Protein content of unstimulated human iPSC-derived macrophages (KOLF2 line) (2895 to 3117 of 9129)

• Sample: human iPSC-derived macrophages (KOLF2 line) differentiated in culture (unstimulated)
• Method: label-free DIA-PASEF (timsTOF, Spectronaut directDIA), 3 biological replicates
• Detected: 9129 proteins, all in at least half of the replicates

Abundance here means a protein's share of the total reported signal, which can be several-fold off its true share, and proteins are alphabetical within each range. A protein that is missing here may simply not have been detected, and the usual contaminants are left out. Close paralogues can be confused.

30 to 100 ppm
• ADAM17
• ADGRE5
• ADPRH
• ALDH1A2
• ALG2
• AMPD3
• ANXA3
• ARMCX3
• ASMTL
• ATP7A
• AXL
• BASP1
• BAZ1B
• BCL2L1
• BIRC6
• BLOC1S2
• BTAF1
• C1QTNF5
• C3AR1
• CCZ1B/CCZ1
• CD4
• CDH2
• CHLSN
• CHP1
• COG2
• COG3
• COL12A1
• COX7B
• CST3
• CUL2
• CUL5
• CUX1
• CYBC1
• CYTH1
• DCAF1
• DCAF8
• DCPS
• DCTD
• DCUN1D1
• DDX17
• DDX39A
• DENND4B
• DHTKD1
• DIAPH2
• DNAJC10
• DOCK11
• DUSP23
• EFHC1
• EIF1AX
• ELAC1
• EMC2
• EMG1
• EP400
• EPB41L1
• EPG5
• EPHB2
• EPS8
• ERLEC1
• EXD2
• EXOSC4
• EXOSC7
• FAM91A1
• FGD2
• FKBP14
• GATAD1
• GCLM
• GIGYF2
• GLTP
• GLYR1
• GNPTAB
• GNPTG
• GPX7
• GRIPAP1
• GTF2E1
• HARS2
• HAT1
• HDDC2
• HECTD1
• HPS6
• IDUA
• INPPL1
• IPO11
• ITGA11
• ITGB3
• ITGB5
• KDM5D
• KHSRP
• LAPTM4A
• LARP4B
• LARS2
• LILRB2
• LMCD1
• LPXN
• LYPLAL1
• MACROH2A2
• MAP1LC3B2/MAP1LC3B
• MCEE
• MCFD2
• MCMBP
• MCU
• MELTF
• METTL13
• MFF
• MICAL2
• MLLT11
• MMP14
• MOB1B
• MPV17
• MRC2
• MRPL21
• MRPL27
• MRPL38
• MRPL48
• MRPS2
• MRPS28
• MRPS33
• MTPAP
• MYBBP1A
• MYO1B
• MYO5B
• NAA15
• NCAPD2
• NDUFB1
• NIFK
• NIT1
• NLRX1
• NME6
• NMRK1
• OGFRL1
• OSBPL1A
• PAFAH1B3
• PAN2
• PDCD4
• PDCD6
• PEX3
• PIP4K2A
• POLR1F
• POLR2B
• PPIC
• PPIH
• PPP3R1
• PPTC7
• PRPF38A
• PSIP1
• PSMA6
• PSMB5
• PTK2B
• PTPN1
• PTPRO
• PUDP
• PWP1
• PXK
• RAB23
• RAB6A
• RBM12
• RBM26
• RHOH
• RIPK1
• RNF20
• RPP40
• RPS20
• SAFB
• SASH1
• SCFD2
• SDF2L1
• SDF4
• SDHD
• SELENOT
• SETMAR
• SGF29
• SH3BP2
• SHC1
• SIGLEC14
• SKAP2
• SLAMF8
• SLC15A3
• SLC20A1
• SLC25A20
• SLC30A9
• SLC66A3
• SLK
• SMC2
• SMPD4
• SRSF4
• STAG2
• TAMM41
• TAP1
• TBCC
• TCERG1
• THOC2
• TIMM22
• TIMM50
• TIMMDC1
• TLN2
• TLR8
• TMED2
• TMX3
• TNFAIP2
• TNFAIP8
• TPK1
• TPM1
• TPRKB
• TRAPPC3
• TRIM4
• TSNAX
• TSPAN14
• TSPAN15
• TTC1
• UBE2G2
• UBQLN1
• UBTF
• UNC45A
• URB2
• USE1
• UXS1
• VNN1
• VPS33A
• VPS53
• WASH2P
• WDR12
• WDR44
• WDR48
• ZFYVE16